# Intracellular compartment proteome of mouse splenic dendritic cells (rows 1–486 of 1460)

Dendritic cells from the spleens of wild-type mice were surface-labelled and mechanically disrupted. Plasma membrane microsomes were then removed by magnetic immunoaffinity. The material left behind, termed the intracellular compartment, was analysed by label-free mass spectrometry.

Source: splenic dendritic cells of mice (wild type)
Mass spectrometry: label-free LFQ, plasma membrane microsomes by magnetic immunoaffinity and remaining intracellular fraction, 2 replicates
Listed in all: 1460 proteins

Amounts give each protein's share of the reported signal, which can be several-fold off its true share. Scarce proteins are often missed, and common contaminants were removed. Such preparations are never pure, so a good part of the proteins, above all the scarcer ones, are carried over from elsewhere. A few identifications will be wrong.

Actg1: 14%, annotated in: cytoplasm and cytoskeleton
Myh9: 3.4%, annotated in: cytoplasm and cytoskeleton
Hspa5: 2.9%, annotated in: endoplasmic reticulum and melanosome
Vim: 2.3%, annotated in: cytoplasm and cytoskeleton
Hsp90b1: 2.1%, annotated in: endoplasmic reticulum and sarcoplasmic reticulum lumen
Psap: 1.9%, annotated in: secreted and lysosome
Pdia3: 1.8%, annotated in: endoplasmic reticulum and melanosome
Atp5f1b: 1.8%, annotated in: mitochondrion
Mdh2: 1.7%, annotated in: mitochondrion
Atp5f1a: 1.5%, annotated in: mitochondrion and cell membrane
H4c1: 1.5%, annotated in: nucleus and chromosome
Slc25a5: 0.83%, annotated in: mitochondrion and membrane
Hspd1: 0.72%, annotated in: mitochondrion
P4hb: 0.72%, annotated in: endoplasmic reticulum and melanosome
Calr: 0.71%, annotated in: endoplasmic reticulum and cytoplasm
H1-2: 0.65%, annotated in: nucleus and chromosome
Got2: 0.65%, annotated in: mitochondrion and cell membrane
Glud1: 0.65%, annotated in: mitochondrion and endoplasmic reticulum
Hist1h2bp/H2bc12/H2bc4/…: 0.61%, annotated in: nucleus and chromosome
Hist1h2ap/Hist1h2ao/Hist1h2an/…: 0.61%, annotated in: nucleus and chromosome
Cd74: 0.6%, annotated in: late endosome and lysosome
Actb: 0.59%, annotated in: cytoplasm and cytoskeleton
Rps8: 0.52%, annotated in: cytoplasm and membrane
H2-Ab1: 0.51%, annotated in: membrane
Plbd1: 0.5%, annotated in: lysosome
Pdia4: 0.5%, annotated in: endoplasmic reticulum and melanosome
Rplp0: 0.49%, annotated in: nucleus and cytoplasm
Rplp2: 0.49%
Rab7a: 0.47%, annotated in: cytoplasmic vesicle and phagosome membrane
H2-Aa: 0.46%, annotated in: membrane
Aldh2: 0.46%, annotated in: mitochondrion
Ppib: 0.46%, annotated in: endoplasmic reticulum and melanosome
Mpeg1: 0.45%, annotated in: cytoplasmic vesicle membrane and cytoplasmic vesicle
Canx: 0.45%, annotated in: endoplasmic reticulum and mitochondrion
Rpl18: 0.43%, annotated in: cytoplasm and cytosol
Pdia6: 0.42%, annotated in: endoplasmic reticulum and cell membrane
Cltc: 0.41%, annotated in: cytoplasmic vesicle membrane and membrane
Myl12b/Myl9: 0.37%
Rps3: 0.36%, annotated in: cytoplasm and nucleus
Hspa8: 0.36%, annotated in: cytoplasm and melanosome
Aco2: 0.36%, annotated in: mitochondrion
Hspa9: 0.35%, annotated in: mitochondrion and nucleus
Rpl4: 0.35%, annotated in: cytoplasm
Vdac2: 0.35%, annotated in: mitochondrion and membrane
Hyou1: 0.34%, annotated in: endoplasmic reticulum
Myl6: 0.33%
Rpl7a: 0.33%, annotated in: cytoplasm
Rpl6: 0.32%, annotated in: cytoplasm and cytosol
Uggt1: 0.3%, annotated in: endoplasmic reticulum
Cox4i1: 0.28%, annotated in: mitochondrion
H3-3a/H3c2/H3c1/…: 0.27%, annotated in: nucleus and chromosome
Esyt1: 0.27%, annotated in: endoplasmic reticulum and cell membrane
Rpn1: 0.27%, annotated in: endoplasmic reticulum
Cat: 0.27%, annotated in: peroxisome
Cs: 0.26%, annotated in: mitochondrion
Gm2a: 0.26%, annotated in: lysosome
Itgb2: 0.26%, annotated in: cell membrane and membrane raft
Mtco2: 0.26%, annotated in: mitochondrion
H2-D1/H2-L: 0.26%, annotated in: membrane
Hspe1: 0.25%, annotated in: mitochondrion
Ifi30: 0.24%, annotated in: secreted and lysosome
Etfa: 0.24%, annotated in: mitochondrion
Rpl13: 0.24%, annotated in: cytoplasm
Rrbp1: 0.24%, annotated in: endoplasmic reticulum
Idh2: 0.24%, annotated in: mitochondrion
Naaa: 0.24%, annotated in: lysosome and membrane
Hadha: 0.23%, annotated in: mitochondrion
Atp2a2: 0.23%, annotated in: endoplasmic reticulum and sarcoplasmic reticulum membrane
Rpl7: 0.23%, annotated in: cytoplasm
Rps4x: 0.23%, annotated in: cytoplasm and nucleus
Naga: 0.22%, annotated in: lysosome
Ppt1: 0.22%, annotated in: lysosome and secreted
Rpl27a: 0.22%, annotated in: cytoplasm
Rab1a: 0.21%, annotated in: Golgi and endoplasmic reticulum
Hsd17b4: 0.21%, annotated in: peroxisome
Vdac1: 0.21%, annotated in: mitochondrion and cell membrane
Rpl14: 0.21%, annotated in: cytoplasm
Phb1: 0.21%, annotated in: mitochondrion and nucleus
Tuba1b: 0.21%, annotated in: cytoplasm and cytoskeleton
Acadl: 0.21%, annotated in: mitochondrion
Lsp1: 0.21%, annotated in: cell membrane
Atp5po: 0.21%, annotated in: mitochondrion
Slc25a3: 0.21%, annotated in: mitochondrion
Sdha: 0.2%, annotated in: mitochondrion
Mvp: 0.2%, annotated in: cytoplasm and nucleus
Erp29: 0.2%, annotated in: endoplasmic reticulum and melanosome
Tubb5: 0.2%, annotated in: cytoplasm and cytoskeleton
Rps27a/Uba52/Ubb/…: 0.2%, annotated in: cytoplasm and nucleus
Hnrnpu: 0.2%, annotated in: nucleus and chromosome
Acaa1a/Acaa1b: 0.2%, annotated in: peroxisome
Rps2: 0.2%, annotated in: cytoplasm and nucleus
Etfb: 0.19%, annotated in: mitochondrion
Rab11b: 0.19%, annotated in: recycling endosome membrane and cytoplasmic vesicle
Rps6: 0.19%, annotated in: cytoplasm and nucleus
Rab6a/Rab6b: 0.19%, annotated in: Golgi and cytoplasmic vesicle
Tap2: 0.19%, annotated in: endoplasmic reticulum
Rps9: 0.19%, annotated in: cytoplasm and nucleus
Tapbp: 0.19%, annotated in: endoplasmic reticulum
Vcp: 0.18%, annotated in: cytoplasm and cytosol
Tap1: 0.18%, annotated in: endoplasmic reticulum
Cct8: 0.18%, annotated in: cytoplasm and cytoskeleton
Hnrnpa2b1: 0.18%, annotated in: nucleus and nucleoplasm
Cyb5r3: 0.18%, annotated in: endoplasmic reticulum and mitochondrion
Pld4: 0.18%, annotated in: endoplasmic reticulum and Golgi
Rab32: 0.18%, annotated in: mitochondrion and cytoplasmic vesicle
Lmnb1: 0.17%, annotated in: nucleus
Me2: 0.17%, annotated in: mitochondrion
Rpn2: 0.17%, annotated in: endoplasmic reticulum
Rpl12: 0.17%, annotated in: cytoplasm
Uqcrc1: 0.17%, annotated in: mitochondrion
Rpl13a: 0.16%, annotated in: cytoplasm
H2-Eb1: 0.16%, annotated in: membrane
Slc25a4: 0.16%, annotated in: mitochondrion and membrane
Rpl15: 0.16%, annotated in: cytoplasm
Gusb: 0.16%, annotated in: lysosome and endoplasmic reticulum
H1-5: 0.16%, annotated in: nucleus and chromosome
Cct2: 0.16%, annotated in: cytoplasm
Phb2: 0.15%, annotated in: mitochondrion and cytoplasm
Tufm: 0.15%, annotated in: mitochondrion
Actbl2: 0.15%, annotated in: cytoplasm and cytoskeleton
Dock2: 0.15%, annotated in: endomembrane system and cytoplasm
Erap1: 0.15%, annotated in: endoplasmic reticulum
Rps16: 0.15%, annotated in: cytoplasm and nucleus
Rpl10a: 0.15%, annotated in: cytoplasm
Cct3: 0.15%, annotated in: cytoplasm
Rps3a: 0.15%, annotated in: cytoplasm and nucleus
Ptprc: 0.14%, annotated in: cell membrane and membrane raft
Ogdh: 0.14%, annotated in: mitochondrion and nucleus
Ndufs1: 0.14%, annotated in: mitochondrion
Alox5ap: 0.14%, annotated in: nucleus and endoplasmic reticulum
Scp2: 0.14%, annotated in: cytoplasm and peroxisome
Uqcrc2: 0.14%, annotated in: mitochondrion
Atp5f1c: 0.14%, annotated in: mitochondrion
Rpl3: 0.14%, annotated in: nucleus and nucleolus
Gpd2: 0.14%, annotated in: mitochondrion
Hnrnpa3: 0.14%, annotated in: nucleus
Capzb: 0.14%, annotated in: cytoplasm and cytoskeleton
Atp5pd: 0.14%, annotated in: mitochondrion
Gnai2: 0.14%, annotated in: cytoplasm and cytoskeleton
Rplp1: 0.13%
Ganab: 0.13%, annotated in: endoplasmic reticulum and Golgi
Cct4: 0.13%, annotated in: cytoplasm and melanosome
Ddost: 0.13%, annotated in: endoplasmic reticulum
Acat1: 0.13%, annotated in: mitochondrion
Rps13: 0.13%, annotated in: cytoplasm and nucleus
Rpl8: 0.13%, annotated in: cytoplasm
Rpl22: 0.13%, annotated in: cytoplasm
Tcp1: 0.13%, annotated in: cytoplasm and cytosol
Stx7: 0.13%, annotated in: early endosome membrane
Cyb5a: 0.12%, annotated in: endoplasmic reticulum and microsome membrane
Man2b1: 0.12%, annotated in: lysosome
Iqgap1: 0.12%, annotated in: cell membrane and nucleus
Ncl: 0.12%, annotated in: nucleus and nucleolus
Capza2: 0.12%
Rpl30: 0.12%, annotated in: cytoplasm
Immt: 0.12%, annotated in: mitochondrion
Ddx5: 0.12%, annotated in: nucleus and nucleolus
Itgax: 0.12%, annotated in: membrane
Efhd2: 0.12%, annotated in: membrane raft
Tln1: 0.12%, annotated in: cell projection and ruffle membrane
Rpl23a: 0.11%, annotated in: cytoplasm and nucleus
Rpl24: 0.11%, annotated in: cytoplasm
Rpl11: 0.11%, annotated in: nucleus and nucleolus
Rpl32: 0.11%, annotated in: cytoplasm
Shmt2: 0.11%, annotated in: mitochondrion and cytoplasm
Tlr3: 0.11%, annotated in: endoplasmic reticulum and endosome membrane
Hadhb: 0.11%, annotated in: mitochondrion and endoplasmic reticulum
Dync1h1: 0.11%, annotated in: cytoplasm and cytoskeleton
Anpep: 0.11%, annotated in: cell membrane
Epx: 0.11%, annotated in: cytoplasmic granule
Rhog: 0.11%, annotated in: cell membrane
H1-4: 0.11%, annotated in: nucleus and chromosome
Cd180: 0.11%, annotated in: cell membrane
Acox3: 0.1%, annotated in: peroxisome
M6pr: 0.1%, annotated in: lysosome
Oxct1: 0.1%, annotated in: mitochondrion
Slc25a11: 0.1%, annotated in: mitochondrion
Rpl18a: 0.1%, annotated in: cytoplasm
Rpl19: 0.1%, annotated in: cytoplasm
Hnrnpm: 0.1%, annotated in: nucleus
Cct5: 0.1%, annotated in: cytoplasm and cytoskeleton
Rps19: 0.1%, annotated in: cytoplasm and nucleus
Mlec: 0.1%, annotated in: endoplasmic reticulum
Mthfd1l: 0.099%, annotated in: mitochondrion
Lman2: 0.099%, annotated in: Golgi
Lrpprc: 0.097%, annotated in: mitochondrion and nucleus
Rpl31: 0.097%, annotated in: cytoplasm
Cst3: 0.097%, annotated in: secreted
Vdac3: 0.097%, annotated in: mitochondrion and membrane
Rab2a: 0.097%, annotated in: endoplasmic reticulum and melanosome
Rpl9: 0.097%, annotated in: cytoplasm
Rps18: 0.096%, annotated in: cytoplasm
Rps26: 0.094%, annotated in: cytoplasm and cytosol
Hsp90ab1: 0.094%, annotated in: cytoplasm and melanosome
Rps15a: 0.094%, annotated in: cytoplasm and nucleus
Rpl27: 0.094%, annotated in: cytoplasm and cytosol
Snrnp200: 0.092%, annotated in: nucleus
H1-1: 0.092%, annotated in: nucleus and chromosome
Rap1b: 0.092%, annotated in: cell membrane and cytoplasm
Rpl17: 0.091%, annotated in: cytoplasm
Lrrc59: 0.091%, annotated in: microsome membrane and endoplasmic reticulum
Lcp1: 0.091%, annotated in: cytoplasm and cytoskeleton
Ak2: 0.09%, annotated in: mitochondrion
Prpf8: 0.089%, annotated in: nucleus
Gatm: 0.089%, annotated in: mitochondrion
Rab14: 0.088%, annotated in: recycling endosome and early endosome membrane
Cox5a: 0.087%, annotated in: mitochondrion
Rps11: 0.087%, annotated in: cytoplasm and nucleus
H2-DMa: 0.086%, annotated in: late endosome membrane and lysosome
H2-DMb1: 0.086%, annotated in: late endosome membrane and lysosome
H2-K1: 0.086%, annotated in: membrane
Acaa2: 0.086%, annotated in: mitochondrion
Stt3a: 0.085%, annotated in: endoplasmic reticulum
Rab43: 0.085%, annotated in: cytoplasmic vesicle and phagosome
Dlst: 0.084%, annotated in: mitochondrion and nucleus
Hexb: 0.083%, annotated in: lysosome and cytoplasmic vesicle
Pdhb: 0.083%, annotated in: mitochondrion
Hbb-b1/Hbb-b2: 0.083%
Ctss: 0.082%, annotated in: lysosome and secreted
Ndufa4: 0.082%, annotated in: mitochondrion
Glg1: 0.081%, annotated in: cell membrane and Golgi
Cox6b1: 0.081%, annotated in: mitochondrion
Cct7: 0.081%, annotated in: cytoplasm
Rpl35a: 0.081%, annotated in: cytoplasm
Ap2b1: 0.08%, annotated in: cell membrane and membrane
Apobr: 0.08%, annotated in: cell membrane
Actr3: 0.079%, annotated in: cytoplasm and cytoskeleton
Rab1b: 0.078%, annotated in: cytoplasm and membrane
Mpo: 0.078%, annotated in: lysosome
Fh: 0.078%, annotated in: mitochondrion and cytoplasm
Gpx1: 0.078%, annotated in: cytoplasm and mitochondrion
Erlin2: 0.078%, annotated in: endoplasmic reticulum
Atp1a1: 0.077%, annotated in: cell membrane and basolateral cell membrane
Gnb2: 0.077%, annotated in: cytoplasm and perinuclear region
Mtatp8: 0.077%, annotated in: mitochondrion
Eprs1: 0.077%, annotated in: cytoplasm and cytosol
Eef1a1: 0.077%, annotated in: cytoplasm and nucleus
Itpr1: 0.076%, annotated in: endoplasmic reticulum and cytoplasmic vesicle
Prkcsh: 0.075%, annotated in: endoplasmic reticulum
Myo1f: 0.075%
Rac1/Rac3: 0.075%, annotated in: cell membrane and melanosome
Sucla2: 0.075%, annotated in: mitochondrion
Cycs: 0.075%, annotated in: mitochondrion
Sdhb: 0.074%, annotated in: mitochondrion
Cox6c: 0.073%, annotated in: mitochondrion
Txndc5: 0.073%, annotated in: endoplasmic reticulum
Oat: 0.073%, annotated in: mitochondrion
Rps20: 0.073%, annotated in: cytoplasm
Rpl5: 0.072%, annotated in: cytoplasm and nucleus
Slc25a12: 0.072%, annotated in: mitochondrion
Ctsz: 0.072%, annotated in: lysosome
Nsf: 0.072%, annotated in: cytoplasm
Hnrnpd: 0.071%, annotated in: nucleus and cytoplasm
Tpp2: 0.071%, annotated in: cytoplasm and nucleus
Trap1: 0.07%, annotated in: mitochondrion
Atp5f1d: 0.07%, annotated in: mitochondrion
Sec61a1: 0.07%, annotated in: endoplasmic reticulum
Cct6a: 0.069%, annotated in: cytoplasm
Elmo1: 0.068%, annotated in: cytoplasm and cell membrane
Rhoa/Rhoc: 0.068%, annotated in: cell membrane and cytoplasm
Dock10: 0.067%, annotated in: nucleus and cytoplasm
Dnajb11: 0.067%, annotated in: endoplasmic reticulum
Ighm: 0.067%, annotated in: secreted and cell membrane
Psma7: 0.066%, annotated in: cytoplasm and nucleus
Ywhaz: 0.065%, annotated in: cytoplasm and melanosome
Rab18: 0.065%, annotated in: endoplasmic reticulum and Golgi
Idh3a: 0.065%, annotated in: mitochondrion
Hmox2: 0.065%, annotated in: microsome membrane and endoplasmic reticulum
Prg2: 0.065%, annotated in: secreted
Rps14: 0.065%, annotated in: cytoplasm and nucleus
Lars1: 0.064%, annotated in: cytoplasm
Acadm: 0.064%, annotated in: mitochondrion
Atp5mf: 0.064%, annotated in: mitochondrion
Hsd17b12: 0.064%, annotated in: endoplasmic reticulum
Ptpn1: 0.064%, annotated in: endoplasmic reticulum
Hsd17b11: 0.064%, annotated in: endoplasmic reticulum and lipid droplet
Manf: 0.064%, annotated in: secreted and endoplasmic reticulum
Plec: 0.064%, annotated in: cytoplasm and cytoskeleton
Rps25: 0.063%, annotated in: cytoplasm
Rab5c: 0.063%, annotated in: cell membrane and early endosome membrane
Gls: 0.062%, annotated in: mitochondrion and cytoplasm
Cpq: 0.062%, annotated in: endoplasmic reticulum and Golgi
Sfxn3: 0.062%, annotated in: mitochondrion
Prpf19: 0.06%, annotated in: nucleus and nucleoplasm
Rtn4: 0.06%, annotated in: endoplasmic reticulum and cell membrane
Sgpl1: 0.058%, annotated in: endoplasmic reticulum
Syncrip: 0.058%, annotated in: nucleus and nucleoplasm
Hnrnpab: 0.058%, annotated in: nucleus and cytoplasm
Suclg2: 0.058%, annotated in: mitochondrion
Rpl21: 0.058%, annotated in: cytoplasm and cytosol
Far1: 0.057%, annotated in: peroxisome
Npm1: 0.057%, annotated in: nucleus and nucleolus
Nup210: 0.056%, annotated in: nucleus and nuclear pore complex
Pdia5: 0.056%, annotated in: endoplasmic reticulum
Tmpo: 0.056%, annotated in: nucleus and chromosome
Msn: 0.056%, annotated in: cell membrane and cytoplasm
Psma6: 0.056%, annotated in: cytoplasm and nucleus
Rps7: 0.056%, annotated in: cytoplasm and cytoskeleton
Myh14: 0.055%
Ctsh: 0.054%, annotated in: lysosome
Tomm70: 0.054%, annotated in: mitochondrion
Calm3/Calm2/Calm1: 0.054%, annotated in: cytoplasm and cytoskeleton
Cdc42: 0.054%, annotated in: cell membrane and midbody
Rps24: 0.054%, annotated in: cytoplasm and nucleus
Ssr4: 0.053%, annotated in: endoplasmic reticulum
Sfpq: 0.053%, annotated in: nucleus and cytoplasm
Ppia: 0.052%, annotated in: cytoplasm and secreted
Rpl28: 0.052%, annotated in: cytoplasm
Syngr2: 0.052%, annotated in: cytoplasmic vesicle membrane and cytoplasmic vesicle
Trim28: 0.051%, annotated in: nucleus
Dld: 0.051%, annotated in: mitochondrion and nucleus
Prdx5: 0.051%, annotated in: mitochondrion and cytoplasm
Mtch2: 0.051%, annotated in: mitochondrion
Dars1: 0.051%, annotated in: cytoplasm
Tmx3: 0.05%, annotated in: endoplasmic reticulum
Dad1: 0.05%, annotated in: endoplasmic reticulum
Lnpep: 0.05%, annotated in: cell membrane and endomembrane system
Agps: 0.05%, annotated in: peroxisome
Coro1a: 0.05%, annotated in: cytoplasm and cytoskeleton
Dhx9: 0.05%, annotated in: nucleus and nucleoplasm
Ndufv1: 0.049%, annotated in: mitochondrion
Acsf2: 0.049%, annotated in: mitochondrion
Cfl1: 0.049%, annotated in: nucleus and cytoplasm
Hm13: 0.049%, annotated in: endoplasmic reticulum and membrane
Mtdh: 0.049%, annotated in: endoplasmic reticulum and nucleus
Cox5b: 0.049%, annotated in: mitochondrion
Surf4: 0.048%, annotated in: endoplasmic reticulum and Golgi
Pabpc1: 0.048%, annotated in: cytoplasm and stress granule
Prdx3: 0.048%, annotated in: mitochondrion and cytoplasm
Dlat: 0.048%, annotated in: mitochondrion
Hnrnpc: 0.048%, annotated in: nucleus
Sfxn1: 0.048%, annotated in: mitochondrion
Sf3b3: 0.047%, annotated in: nucleus
Rps17: 0.047%, annotated in: cytoplasm and nucleus
Hnrnpk: 0.047%, annotated in: cytoplasm and nucleus
Psma5: 0.047%, annotated in: cytoplasm and nucleus
Bcat2: 0.046%, annotated in: mitochondrion
C1qbp: 0.046%, annotated in: mitochondrion and nucleus
Atp5pf: 0.046%, annotated in: mitochondrion
Echs1: 0.046%, annotated in: mitochondrion
Iars1: 0.046%, annotated in: cytoplasm and cytosol
Cse1l: 0.046%, annotated in: cytoplasm and nucleus
Ssr1: 0.045%, annotated in: endoplasmic reticulum
Fmnl1: 0.045%, annotated in: cytoplasm and cell membrane
Arpc2: 0.045%, annotated in: cytoplasm and cytoskeleton
Actr2: 0.045%, annotated in: cytoplasm and cytoskeleton
Sting1: 0.045%, annotated in: endoplasmic reticulum and cytoplasm
Gapdh: 0.045%, annotated in: cytoplasm and cytosol
Rpl26: 0.045%, annotated in: cytoplasm
Rpl10/Rpl10l: 0.045%, annotated in: cytoplasm
Atp5me: 0.045%, annotated in: mitochondrion
Hba: 0.044%
Atp5mk: 0.044%, annotated in: mitochondrion
Eci1: 0.044%, annotated in: mitochondrion
Pdha1: 0.044%, annotated in: mitochondrion
Dhx15: 0.044%, annotated in: nucleus and nucleolus
Rab8a: 0.044%, annotated in: cell membrane and Golgi
Edc4: 0.043%, annotated in: cytoplasm and p-body
Eftud2: 0.043%, annotated in: nucleus
Arl6ip5: 0.043%, annotated in: endoplasmic reticulum and cell membrane
Rpl23: 0.043%, annotated in: cytoplasm
Atp5mg: 0.042%, annotated in: mitochondrion
Tmed10: 0.042%, annotated in: endoplasmic reticulum and Golgi
Aifm1: 0.042%, annotated in: mitochondrion and cytoplasm
Rps5: 0.042%, annotated in: cytoplasm and nucleus
Hnrnpl: 0.041%, annotated in: nucleus and nucleoplasm
Alyref/Alyref2: 0.041%, annotated in: nucleus and cytoplasm
Sec61b: 0.041%, annotated in: endoplasmic reticulum
Cd68: 0.041%, annotated in: endosome membrane and lysosome
Creld2: 0.041%, annotated in: endoplasmic reticulum
Rtn3: 0.04%, annotated in: endoplasmic reticulum and Golgi
Ndufa10: 0.04%, annotated in: mitochondrion
Tm9sf2: 0.04%, annotated in: endosome membrane and Golgi
Vamp3: 0.04%, annotated in: early endosome membrane and recycling endosome membrane
Ndufs2: 0.04%, annotated in: mitochondrion
Marcks: 0.04%, annotated in: cell membrane and cytoplasm
Hnrnpul2: 0.04%, annotated in: nucleus
Ndufb10: 0.04%, annotated in: mitochondrion
Rars1: 0.04%, annotated in: cytoplasm and cytosol
Arpc4: 0.039%, annotated in: cytoplasm and cytoskeleton
Otulinl: 0.039%, annotated in: cytoplasm and endoplasmic reticulum
Lamp1: 0.039%, annotated in: lysosome and endosome membrane
Tpm3: 0.039%, annotated in: cytoplasm and cytoskeleton
Slc25a20: 0.039%, annotated in: mitochondrion
Prdx4: 0.039%, annotated in: cytoplasm and endoplasmic reticulum
Lyn: 0.039%, annotated in: cell membrane and nucleus
Hsd17b10: 0.039%, annotated in: mitochondrion
Fkbp2: 0.038%, annotated in: endoplasmic reticulum
Arsb: 0.038%, annotated in: lysosome and cell surface
Nono: 0.038%, annotated in: nucleus and nucleolus
Uqcrfs1: 0.038%, annotated in: mitochondrion
Reep5: 0.038%, annotated in: endoplasmic reticulum and sarcoplasmic reticulum membrane
Atp5pb: 0.038%, annotated in: mitochondrion
Sacm1l: 0.037%, annotated in: endoplasmic reticulum and Golgi
Ndufs3: 0.037%, annotated in: mitochondrion
Acss1: 0.037%, annotated in: mitochondrion
Atp2a3: 0.037%, annotated in: endoplasmic reticulum and sarcoplasmic reticulum membrane
Kars1: 0.037%, annotated in: cytoplasm and cytosol
Acads: 0.037%, annotated in: mitochondrion
Bcap31: 0.037%, annotated in: endoplasmic reticulum
Tmed5: 0.036%, annotated in: endoplasmic reticulum and Golgi
Adgre5: 0.036%, annotated in: cell membrane and secreted
Vamp8: 0.036%, annotated in: lysosome and late endosome membrane
Aldh3a2: 0.036%, annotated in: membrane and microsome membrane
Lrch4: 0.036%, annotated in: cell membrane
Rnf213: 0.036%, annotated in: cytoplasm and cytosol
Cnpy3: 0.036%, annotated in: endoplasmic reticulum
Sf3b1: 0.036%, annotated in: nucleus
Stoml2: 0.036%, annotated in: cell membrane and mitochondrion
Erp44: 0.036%, annotated in: endoplasmic reticulum
Acadvl: 0.036%, annotated in: mitochondrion
Scamp2: 0.035%, annotated in: Golgi and recycling endosome membrane
Rps10: 0.035%, annotated in: cytoplasm and nucleus
Psma4: 0.035%, annotated in: cytoplasm and nucleus
Arhgef2: 0.035%, annotated in: cytoplasm and cytoskeleton
Hexa: 0.035%, annotated in: lysosome
Hmox1: 0.035%, annotated in: endoplasmic reticulum
Pycr2: 0.035%, annotated in: cytoplasm and mitochondrion
Gns: 0.035%, annotated in: lysosome
Capza1: 0.035%, annotated in: cytoplasm and cytoskeleton
Unc93b1: 0.034%, annotated in: endoplasmic reticulum and endosome
Pyhin1/Ifi214: 0.034%, annotated in: nucleus
Abcd1: 0.034%, annotated in: peroxisome and mitochondrion
Scpep1: 0.034%, annotated in: secreted
Pcbp1: 0.034%, annotated in: nucleus and cytoplasm
Irgm1: 0.034%, annotated in: Golgi and cell membrane
Erlin1: 0.034%, annotated in: endoplasmic reticulum
Ivd: 0.034%, annotated in: mitochondrion
Arpc1b: 0.034%, annotated in: cytoplasm and cytoskeleton
Erh: 0.034%, annotated in: nucleus
Kmo: 0.034%, annotated in: mitochondrion
Anxa6: 0.034%, annotated in: cytoplasm and melanosome
Ndufa9: 0.034%, annotated in: mitochondrion
Vapa: 0.033%, annotated in: endoplasmic reticulum and cell membrane
Timm50: 0.033%, annotated in: mitochondrion
Acad9: 0.033%, annotated in: mitochondrion
Pa2g4: 0.033%, annotated in: cytoplasm and nucleus
Sec22b: 0.033%, annotated in: endoplasmic reticulum and Golgi
Acsl5: 0.033%, annotated in: mitochondrion and endoplasmic reticulum
Napa: 0.033%, annotated in: cell membrane
Psmd13: 0.033%
Asah1: 0.032%, annotated in: lysosome and secreted
Itgb1: 0.032%, annotated in: cell membrane and cell projection
Ctsd: 0.032%, annotated in: lysosome and melanosome
Dhrs1: 0.032%, annotated in: endoplasmic reticulum
Prps1: 0.032%
Slc25a13: 0.032%, annotated in: mitochondrion
Cisd2: 0.032%, annotated in: endoplasmic reticulum and mitochondrion
Mtarc2: 0.032%, annotated in: mitochondrion and peroxisome
Nucb1: 0.031%, annotated in: Golgi and cytoplasm
Ndufa13: 0.031%, annotated in: mitochondrion and nucleus
Ctsb: 0.031%, annotated in: lysosome and melanosome
Mogs: 0.031%, annotated in: endoplasmic reticulum
Vapb: 0.031%, annotated in: endoplasmic reticulum
Rtn1: 0.031%, annotated in: endoplasmic reticulum and Golgi
Stxbp3: 0.031%, annotated in: cytoplasm and cytosol
Ap2a2: 0.03%, annotated in: cell membrane and membrane
Ybx1: 0.03%, annotated in: cytoplasm and nucleus
Macroh2a1: 0.03%, annotated in: nucleus and chromosome
Myo18a: 0.03%, annotated in: Golgi and cytoplasm
Rcn2: 0.03%, annotated in: endoplasmic reticulum
Timm13: 0.03%, annotated in: mitochondrion
Itgal: 0.03%, annotated in: cell membrane
Dnajc3: 0.03%, annotated in: endoplasmic reticulum
Psma3: 0.03%, annotated in: cytoplasm and nucleus
Psmb8: 0.03%, annotated in: cytoplasm and nucleus
Ckap4: 0.03%, annotated in: endoplasmic reticulum and cell membrane
Copa: 0.03%, annotated in: cytoplasm and Golgi
Rab10: 0.03%, annotated in: cytoplasmic vesicle membrane and Golgi
Man2a1: 0.03%, annotated in: Golgi
Aldh9a1: 0.03%, annotated in: cytoplasm and cytosol
Srprb: 0.03%, annotated in: endoplasmic reticulum
Suclg1: 0.03%, annotated in: mitochondrion
Raly: 0.029%, annotated in: nucleus
H2az2/H2az1: 0.029%, annotated in: nucleus and chromosome
Siglec1: 0.029%, annotated in: cell membrane and secreted
Mrpl12: 0.029%, annotated in: mitochondrion
Ctsc: 0.029%, annotated in: lysosome
Psmc2: 0.029%, annotated in: cytoplasm
Atl3: 0.029%, annotated in: endoplasmic reticulum
Actn1: 0.029%, annotated in: cytoplasm and cytoskeleton
Rpl36a: 0.029%, annotated in: cytoplasm
Lyz2: 0.029%, annotated in: secreted
Rps15: 0.029%, annotated in: cytoplasm
Psmd3: 0.028%
Cd36: 0.028%, annotated in: cell membrane and apical cell membrane

Endoplasmic reticulum chaperones and folding enzymes (BiP, endoplasmin, several protein disulfide-isomerases, calreticulin, calnexin) are prominent, together with mitochondrial enzymes and ribosomal proteins, as expected for material depleted of surface membrane. MHC class II chains and the invariant chain CD74 are also present, consistent with the antigen-presenting machinery held in internal compartments.